Trypanosoma cruzi Dynamin (TCDM_00247)

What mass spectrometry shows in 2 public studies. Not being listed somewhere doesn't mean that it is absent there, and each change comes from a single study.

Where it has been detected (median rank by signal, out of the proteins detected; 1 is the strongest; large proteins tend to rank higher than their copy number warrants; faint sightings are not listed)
- cultured cells (Trypanosoma cruzi with Rattus norvegicus) [rank 38 of 3100 (1 study)]
- cultured cells [rank 460 of 3400 (2 studies, 300 to 610)]

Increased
- Trypanosoma cruzi Sylvio X10 metacyclic trypomastigotes purified from culture vs Trypanosoma cruzi Sylvio X10 epimastigotes from axenic culture | metacyclic trypomastigotes vs epimastigotes | 1.8x (n=4)
- Trypanosoma cruzi Sylvio X10 amastigotes purified from infected H9-C2 cardiomyocyte cultures vs Trypanosoma cruzi Sylvio X10 epimastigotes from axenic culture | amastigotes vs epimastigotes | 3.2x (n=4)
- Trypanosoma cruzi Sylvio X10 cell culture-derived trypomastigotes from infected H9-C2 cardiomyocyte cultures vs Trypanosoma cruzi Sylvio X10 epimastigotes from axenic culture | cell-derived trypomastigotes vs epimastigotes | 2.6x (n=4)